Title: Saccharomyces cerevisiae Dolichyl-diphosphooligosaccharide--protein glycosyltransferase subunit OST5 (OST5)

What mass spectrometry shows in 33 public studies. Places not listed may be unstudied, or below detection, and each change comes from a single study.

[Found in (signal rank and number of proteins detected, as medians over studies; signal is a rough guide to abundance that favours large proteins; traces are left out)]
- cultured cells  no. 1900 of 3700 (26 studies, middle half 1600 to 2300)

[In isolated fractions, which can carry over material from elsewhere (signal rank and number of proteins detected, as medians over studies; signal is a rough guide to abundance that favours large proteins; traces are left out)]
- cultured cells, 6,000 g pellet  no. 600 of 4000 (1 study)
- cultured cells, ER membranes, Rtn1 immunoisolation  no. 390 of 1600 (1 study)
- cultured cells, ER membranes, Elo3 immunoisolation  no. 490 of 2100 (1 study)
- cultured cells, vacuoles  no. 510 of 2100 (1 study)
- cultured cells, mitochondria  no. 650 of 3300 (2 studies, 560 to 740)
- cultured cells, nucleus  no. 690 of 3300 (1 study)
- cultured cells, vacuolar membrane  no. 620 of 2600 (1 study)
- cultured cells, 3,000 g pellet  no. 780 of 3900 (1 study)
- cultured cells, 1,000 g pellet  no. 820 of 3900 (1 study)
- cultured cells, 12,000 g pellet  no. 810 of 3600 (1 study)

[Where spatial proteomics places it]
- endoplasmic reticulum  yeast cells

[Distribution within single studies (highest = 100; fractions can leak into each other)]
- fractions of cultured cells: ER membranes, Rtn1 immunoisolation 100, carbonate-washed membranes 22, crude membranes 7, whole 3
- fractions of cultured cells: 6,000 g pellet 100, 3,000 g pellet 81, 1,000 g pellet 69, 12,000 g pellet 46, down to 24,000 g pellet 18

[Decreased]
- tunicamycin (4 h) vs untreated [wild-type Saccharomyces cerevisiae cells grown in SCD medium]: 1.7× (n=4)
- desiccated and rehydrated soluble fraction vs total lysate [clarified lysate of Saccharomyces cerevisiae BY4742 cells from log-phase culture]: quantified only in total lysate (n=3)
- ethanol vs glucose as carbon source, wild type [Saccharomyces cerevisiae cells]: 1.7× (n=4)

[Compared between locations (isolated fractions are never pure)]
- Elo3-isolated ER membranes vs whole cell lysate [Saccharomyces cerevisiae cells expressing Elo3 bait grown in SCD complete medium]: 28× higher (n=3)
- Rtn1-isolated ER membranes vs whole cell lysate [Saccharomyces cerevisiae cells expressing Rtn1 bait grown in SCD complete medium]: 21× higher (n=3)